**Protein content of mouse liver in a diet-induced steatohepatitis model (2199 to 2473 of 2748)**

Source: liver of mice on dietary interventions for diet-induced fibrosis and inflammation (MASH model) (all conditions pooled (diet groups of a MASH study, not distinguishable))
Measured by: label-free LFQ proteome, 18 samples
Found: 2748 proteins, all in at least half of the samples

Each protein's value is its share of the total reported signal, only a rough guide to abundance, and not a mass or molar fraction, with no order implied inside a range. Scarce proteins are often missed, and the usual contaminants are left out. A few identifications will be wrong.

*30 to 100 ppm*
symbol,accession,protein
Abcf2,Q99LE6,ATP-binding cassette sub-family F member 2
Bin1,O08539,Myc box-dependent-interacting protein 1
Btd,Q8CIF4,Biotinidase
Ccz1,Q8C1Y8,Vacuolar fusion protein CCZ1 homolog
Chmp4b,Q9D8B3,Charged multivesicular body protein 4b
Commd3,Q63829,COMM domain-containing protein 3
Copg2,Q9QXK3,Coatomer subunit gamma-2
Cops8,Q8VBV7,COP9 signalosome complex subunit 8
Creld2,Q9CYA0,Protein disulfide isomerase Creld2
Dcaf8,Q8N7N5,DDB1- and CUL4-associated factor 8
Dnajc8,Q6NZB0,DnaJ homolog subfamily C member 8
Eps15l1,Q60902,Epidermal growth factor receptor substrate 15-like 1
Esyt1,Q3U7R1,Extended synaptotagmin-1
Esyt2,Q3TZZ7,Extended synaptotagmin-2
F9,P16294,Coagulation factor IX
Fam114a2,Q8VE88,Protein FAM114A2
Gbp2,Q9Z0E6,Guanylate-binding protein 2
Gbp7,Q91Z40,Guanylate-binding protein 7
Gstm5,P48774,Glutathione S-transferase Mu 5
Ifi204,P0DOV2,Interferon-activable protein 204
Mapre3,Q6PER3,Microtubule-associated protein RP/EB family member 3
Mcat,Q8R3F5,"Malonyl-CoA-acyl carrier protein transacylase, mitochondrial"
Mdp1,Q9D967,Magnesium-dependent phosphatase 1
Mocos,Q14CH1,Molybdenum cofactor sulfurase
Mocs2,Q9Z224,Molybdopterin synthase sulfur carrier subunit
Mrps25,Q9D125,Small ribosomal subunit protein mS25
Mrrf,Q9D6S7,"Ribosome-recycling factor, mitochondrial"
Nherf2,Q9JHL1,Na(+)/H(+) exchange regulatory cofactor NHE-RF2
Nhlrc2,Q8BZW8,NHL repeat-containing protein 2
Nqo1,Q64669,NAD(P)H dehydrogenase [quinone] 1
Nudcd1,Q6PIP5,NudC domain-containing protein 1
Parp3,Q3ULW8,Protein mono-ADP-ribosyltransferase PARP3
Pdk1,Q8BFP9,"[Pyruvate dehydrogenase (acetyl-transferring)] kinase isozyme 1, mitochondrial"
Prkaa2,Q8BRK8,5'-AMP-activated protein kinase catalytic subunit alpha-2
Psmg1,Q9JK23,Proteasome assembly chaperone 1
Ptpn11,P35235,Tyrosine-protein phosphatase non-receptor type 11
Rab35,Q6PHN9,Ras-related protein Rab-35
Rai14,Q9EP71,Ankycorbin
Rragc/Rragd,Q99K70,Ras-related GTP-binding protein C
Septin10,Q8C650,Septin-10
Septin8,Q8CHH9,Septin-8
Sf3b5,Q923D4,Splicing factor 3B subunit 5
Sirt2,Q8VDQ8,NAD-dependent protein deacetylase sirtuin-2
Slc26a1,P58735,Sulfate anion transporter 1
Smpd2,O70572,Sphingomyelin phosphodiesterase 2
Snrpa1,P57784,U2 small nuclear ribonucleoprotein A'
Snx9,Q91VH2,Sorting nexin-9
Sod3,O09164,Extracellular superoxide dismutase [Cu-Zn]
Spcs1,Q9D958,Signal peptidase complex subunit 1
Taok3,Q8BYC6,Serine/threonine-protein kinase TAO3
Tfam,P40630,"Transcription factor A, mitochondrial"
Tmco1,Q921L3,Calcium load-activated calcium channel
Ttll12,Q3UDE2,Tubulin--tyrosine ligase-like protein 12
Ythdf3,Q8BYK6,YTH domain-containing family protein 3
Zc3h15,Q3TIV5,Zinc finger CCCH domain-containing protein 15
Znf207,Q9JMD0,BUB3-interacting and GLEBS motif-containing protein ZNF207

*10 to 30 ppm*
gene,accession,name
Aarsd1,Q3THG9,Alanyl-tRNA editing protein Aarsd1
Abhd12,Q99LR1,Lysophosphatidylserine lipase ABHD12
Abraxas2,Q3TCJ1,BRISC complex subunit Abraxas 2
Acacb,E9Q4Z2,Acetyl-CoA carboxylase 2
Acot9,Q9R0X4,"Acyl-coenzyme A thioesterase 9, mitochondrial"
Actl6a,Q9Z2N8,Actin-like protein 6A
Adprs,Q8CG72,ADP-ribosylhydrolase ARH3
Adss2,P46664,Adenylosuccinate synthetase isozyme 2
Afdn,Q9QZQ1,Afadin
Afg3l1,Q920A7,Mitochondrial inner membrane m-AAA protease component AFG3L1
Agt,P11859,Angiotensinogen
Aip,O08915,AH receptor-interacting protein
Aldoc,P05063,Fructose-bisphosphate aldolase C
Ankfy1,Q810B6,Rabankyrin-5
Appl1,Q8K3H0,DCC-interacting protein 13-alpha
Arfip1,G5E8V9,Arfaptin-1
Arglu1,Q3UL36,Arginine and glutamate-rich protein 1
Arl3,Q9WUL7,ADP-ribosylation factor-like protein 3
Armt1,A6H630,Damage-control phosphatase ARMT1
Arsb,P50429,Arylsulfatase B
Aspscr1,Q8VBT9,Tether containing UBX domain for GLUT4
Atp2b1,G5E829,Plasma membrane calcium-transporting ATPase 1
Atxn2,O70305,Ataxin-2
Babam1,Q3UI43,BRISC and BRCA1-A complex member 1
Bag6,Q9Z1R2,Large proline-rich protein BAG6
Bet1,O35623,BET1 homolog
Brcc3,P46737,Lys-63-specific deubiquitinase BRCC36
C5,P06684,Complement C5
C9,P06683,Complement component C9
Cask,O70589,Peripheral plasma membrane protein CASK
Ccar1,Q8CH18,Cell division cycle and apoptosis regulator protein 1
Ccar2,Q8VDP4,Cell cycle and apoptosis regulator protein 2
Ccdc22,Q9JIG7,Coiled-coil domain-containing protein 22
Cd68,P31996,Macrosialin
Cdk6,Q64261,Cyclin-dependent kinase 6
Ceacam1,P31809,Cell adhesion molecule CEACAM1
Ciao2b,Q9D187,Cytosolic iron-sulfur assembly component 2B
Cideb,O70303,Lipid transferase CIDEB
Clcc1,Q99LI2,Chloride channel CLIC-like protein 1
Clptm1,Q8VBZ3,Putative lipid scramblase CLPTM1
Cnn2,Q08093,Calponin-2
Coa6,Q8BGD8,Cytochrome c oxidase assembly factor 6 homolog
Col1a2,Q01149,Collagen alpha-2(I) chain
Col4a2,P08122,Collagen alpha-2(IV) chain
Commd2,Q8BXC6,COMM domain-containing protein 2
Cox20,Q9D7J4,"Cytochrome c oxidase assembly protein COX20, mitochondrial"
Cpsf6,Q6NVF9,Cleavage and polyadenylation specificity factor subunit 6
Cryzl1,Q921W4,Quinone oxidoreductase-like protein 1
Csrp2,P97314,Cysteine and glycine-rich protein 2
Ctbp1,O88712,C-terminal-binding protein 1
Ctsf,Q9R013,Cathepsin F
Cul3,Q9JLV5,Cullin-3
Cul5,Q9D5V5,Cullin-5
Cyp20a1,Q8BKE6,Cytochrome P450 20A1
Ddx21,Q9JIK5,Nucleolar RNA helicase 2
Dennd10,Q9D8N2,DENN domain-containing protein 10
Dhx29,Q6PGC1,ATP-dependent RNA helicase DHX29
Dpp9,Q8BVG4,Dipeptidyl peptidase 9
Drg2,Q9QXB9,Developmentally-regulated GTP-binding protein 2
Eif2b3,B1AUN3,Translation initiation factor eIF2B subunit gamma
Epb41l2,O70318,Band 4.1-like protein 2
Epb41l5,Q8BGS1,Band 4.1-like protein 5
Eps15,P42567,Epidermal growth factor receptor substrate 15
Erc1,Q99MI1,ELKS/Rab6-interacting/CAST family member 1
Ergic3,Q9CQE7,Endoplasmic reticulum-Golgi intermediate compartment protein 3
Etnk2,A7MCT6,Ethanolamine kinase 2
Faf2,Q3TDN2,FAS-associated factor 2
Fam98a,Q3TJZ6,Protein FAM98A
Fbxo22,Q78JE5,F-box only protein 22
Fhit,O89106,Bis(5'-adenosyl)-triphosphatase
Fhl1,P97447,Four and a half LIM domains protein 1
Fndc3a,Q8BX90,Fibronectin type-III domain-containing protein 3A
Fuom,Q8R2K1,Fucose mutarotase
G6pdx,Q00612,Glucose-6-phosphate 1-dehydrogenase X
Galns,Q571E4,N-acetylgalactosamine-6-sulfatase
Gbf1,Q6DFZ1,Golgi-specific brefeldin A-resistance guanine nucleotide exchange factor 1
Gfm2,Q8R2Q4,"Ribosome-releasing factor 2, mitochondrial"
Golga2,Q921M4,Golgin subfamily A member 2
Gpld1,O70362,Phosphatidylinositol-glycan-specific phospholipase D
Gripap1,Q8VD04,GRIP1-associated protein 1
H2-Ab1,P14483,"H-2 class II histocompatibility antigen, A beta chain"
Hax1,O35387,HCLS1-associated protein X-1
Herc4,Q6PAV2,Probable E3 ubiquitin-protein ligase HERC4
Hexb,P20060,Beta-hexosaminidase subunit beta
Hnrnpr,Q8VHM5,Heterogeneous nuclear ribonucleoprotein Q
Hook3,Q8BUK6,Protein Hook homolog 3
Hspa13,Q8BM72,Heat shock 70 kDa protein 13
Huwe1,Q7TMY8,E3 ubiquitin-protein ligase HUWE1
Ifih1,Q8R5F7,Interferon-induced helicase C domain-containing protein 1
Ilf3,Q9Z1X4,Interleukin enhancer-binding factor 3
Inf2,Q0GNC1,Inverted formin-2
Ipo5,Q8BKC5,Importin-5
Irf3,P70671,Interferon regulatory factor 3
Itih3,Q61704,Inter-alpha-trypsin inhibitor heavy chain H3
Itsn1,Q9Z0R4,Intersectin-1
Kctd12,Q6WVG3,BTB/POZ domain-containing protein KCTD12
Klc4,Q9DBS5,Kinesin light chain 4
Ktn1,Q61595,Kinectin
Lamtor5,Q9D1L9,Ragulator complex protein LAMTOR5
Ldhb,P16125,L-lactate dehydrogenase B chain
Letmd1,Q924L1,LETM1 domain-containing protein 1
Lgals8,Q9JL15,Galectin-8
Lrrc47,Q505F5,Leucine-rich repeat-containing protein 47
Lrrfip1,Q3UZ39,Leucine-rich repeat flightless-interacting protein 1
Lsm6,P62313,U6 snRNA-associated Sm-like protein LSm6
Map2k3,O09110,Dual specificity mitogen-activated protein kinase kinase 3
Map2k4,P47809,Dual specificity mitogen-activated protein kinase kinase 4
Mov10,P23249,Putative helicase MOV-10
Mrpl1,Q99N96,Large ribosomal subunit protein uL1m
Mrpl15,Q9CPR5,Large ribosomal subunit protein uL15m
Mrpl28,Q9D1B9,Large ribosomal subunit protein bL28m
Mrps17,Q9CQE3,Small ribosomal subunit protein uS17m
Mrps2,Q924T2,Small ribosomal subunit protein uS2m
Mrps22,Q9CXW2,Small ribosomal subunit protein mS22
Mrps23,Q8VE22,Small ribosomal subunit protein mS23
Mrps28,Q9CY16,Small ribosomal subunit protein bS1m
Mrps7,Q80X85,Small ribosomal subunit protein uS7m
Mrps9,Q9D7N3,Small ribosomal subunit protein uS9m
Mtus1,Q5HZI1,Microtubule-associated tumor suppressor 1 homolog
Mvk,Q9R008,Mevalonate kinase
Mybbp1a,Q7TPV4,Myb-binding protein 1A
Myh10,Q61879,Myosin-10
Myl12b,Q3THE2,Myosin regulatory light chain 12B
Nadsyn1,Q711T7,Glutamine-dependent NAD(+) synthetase
Naglu,O88325,Alpha-N-acetylglucosaminidase
Nanp,Q9CPT3,N-acylneuraminate-9-phosphatase
Ndufa11,Q9D8B4,NADH dehydrogenase [ubiquinone] 1 alpha subcomplex subunit 11
Ndufaf1,Q9CWX2,"Complex I intermediate-associated protein 30, mitochondrial"
Ndufaf2,Q59J78,NADH dehydrogenase [ubiquinone] 1 alpha subcomplex assembly factor 2
Ndufaf4,Q9D1H6,NADH dehydrogenase [ubiquinone] 1 alpha subcomplex assembly factor 4
Ngly1,Q9JI78,Peptide-N(4)-(N-acetyl-beta-glucosaminyl)asparagine amidase
Nhp2,Q9CRB2,H/ACA ribonucleoprotein complex subunit 2
Nipsnap2,O55126,Protein NipSnap homolog 2
Nnmt,O55239,Nicotinamide N-methyltransferase
Nsun2,Q1HFZ0,RNA cytosine C(5)-methyltransferase NSUN2
Nt5c2,Q3V1L4,Cytosolic purine 5'-nucleotidase
Nup155,Q99P88,Nuclear pore complex protein Nup155
Nup62,Q63850,Nuclear pore glycoprotein p62
Nup93,Q8BJ71,Nuclear pore complex protein Nup93
Oas1a,P11928,2'-5'-oligoadenylate synthase 1A
P01665,P01665,Ig kappa chain V-III region PC 7043
Pcna,P17918,Proliferating cell nuclear antigen
Pds5b,Q4VA53,Sister chromatid cohesion protein PDS5 homolog B
Pfdn1,Q9CWM4,Prefoldin subunit 1
Pin4,Q9CWW6,Peptidyl-prolyl cis-trans isomerase NIMA-interacting 4
Plbd2,Q3TCN2,Putative phospholipase B-like 2
Pld4,Q8BG07,5'-3' exonuclease PLD4
Pnpla8,Q8K1N1,Calcium-independent phospholipase A2-gamma
Ppm1f,Q8CGA0,Protein phosphatase 1F
Ppm1g,Q61074,Protein phosphatase 1G
Ppp2r2a,Q6P1F6,Serine/threonine-protein phosphatase 2A 55 kDa regulatory subunit B alpha isoform
Ppp6r3,Q922D4,Serine/threonine-protein phosphatase 6 regulatory subunit 3
Prune1,Q8BIW1,Exopolyphosphatase PRUNE1
Psmb10,O35955,Proteasome subunit beta type-10
Ptpa,P58389,Serine/threonine-protein phosphatase 2A activator
Pxmp4,Q9JJW0,Peroxisomal membrane protein 4
Pygb,Q8CI94,"Glycogen phosphorylase, brain form"
Q8VE95,Q8VE95,UPF0598 protein C8orf82 homolog
Rab5b,P61021,Ras-related protein Rab-5B
Rbm39,Q8VH51,RNA-binding protein 39
Rbx1,P62878,E3 ubiquitin-protein ligase RBX1
Rcc2,Q8BK67,Protein RCC2
Rcn2,Q8BP92,Reticulocalbin-2
Rheb,Q921J2,GTP-binding protein Rheb
Rhot1,Q8BG51,Mitochondrial Rho GTPase 1
Rimoc1,Q8BR90,RAB7A-interacting MON1-CCZ1 complex subunit 1
Rprd1b,Q9CSU0,Regulation of nuclear pre-mRNA domain-containing protein 1B
Rps6ka1,P18653,Ribosomal protein S6 kinase alpha-1
Sec16b,Q91XT4,Protein transport protein Sec16B
Sf3b4,Q8QZY9,Splicing factor 3B subunit 4
Sf3b6,P59708,Splicing factor 3B subunit 6
Sfxn5,Q925N0,Sideroflexin-5
Shfl,Q8CAK3,Shiftless antiviral inhibitor of ribosomal frameshifting protein homolog
Sirt3,Q8R104,NAD-dependent protein deacetylase sirtuin-3
Slc67a1,Q78KK3,Solute carrier family 22 member 18
Smc1a,Q9CU62,Structural maintenance of chromosomes protein 1A
Smc3,Q9CW03,Structural maintenance of chromosomes protein 3
Snrnp40,Q6PE01,U5 small nuclear ribonucleoprotein 40 kDa protein
Snrpb2,Q9CQI7,U2 small nuclear ribonucleoprotein B''
Snx7,Q9CY18,Sorting nexin-7
Sorbs1,Q62417,Sorbin and SH3 domain-containing protein 1
Sqstm1,Q64337,Sequestosome-1
Srr,Q9QZX7,Serine racemase
Srrm1,Q52KI8,Serine/arginine repetitive matrix protein 1
Ssbp1,Q9CYR0,"Single-stranded DNA-binding protein, mitochondrial"
Stam,P70297,Signal transducing adapter molecule 1
Stat5b/Stat5a,P42232,Signal transducer and activator of transcription 5B
Stau1,A2A5R8,Double-stranded RNA-binding protein Staufen homolog 1
Stim1,P70302,Stromal interaction molecule 1
Stx18,Q8VDS8,Syntaxin-18
Stx7,O70439,Syntaxin-7
Stxbp3,Q60770,Syntaxin-binding protein 3
Sult1b1,Q9QWG7,Sulfotransferase 1B1
Tap1,P21958,Antigen peptide transporter 1
Tap2,P36371,Antigen peptide transporter 2
Tapbp,Q9R233,Tapasin
Tcea1,P10711,Transcription elongation factor A protein 1
Tgfbi,P82198,Transforming growth factor-beta-induced protein ig-h3
Them4,Q3UUI3,Acyl-coenzyme A thioesterase THEM4
Thtpa,Q8JZL3,Thiamine-triphosphatase
Tial1,P70318,Nucleolysin TIAR
Tln2,Q71LX4,Talin-2
Tmem126a,Q9D8Y1,Transmembrane protein 126A
Top2b,Q64511,DNA topoisomerase 2-beta
Trappc3,O55013,Trafficking protein particle complex subunit 3
Tsnax,Q9QZE7,Translin-associated protein X
Tstd3,Q9D0B5,Thiosulfate sulfurtransferase/rhodanese-like domain-containing protein 3
Uap1,Q91YN5,UDP-N-acetylhexosamine pyrophosphorylase
Uba2,Q9Z1F9,SUMO-activating enzyme subunit 2
Ube2h,P62257,Ubiquitin-conjugating enzyme E2 H
Ube2z,Q3UE37,Ubiquitin-conjugating enzyme E2 Z
Ube4a,E9Q735,Ubiquitin conjugation factor E4 A
Ubr4,A2AN08,E3 ubiquitin-protein ligase UBR4
Usp47,Q8BY87,Ubiquitin carboxyl-terminal hydrolase 47
Vac14,Q80WQ2,Protein VAC14 homolog
Wbp2,P97765,WW domain-binding protein 2
Ykt6,Q9CQW1,Synaptobrevin homolog YKT6
Yme1l1,O88967,ATP-dependent zinc metalloprotease YME1L1
Znf326,O88291,DBIRD complex subunit ZNF326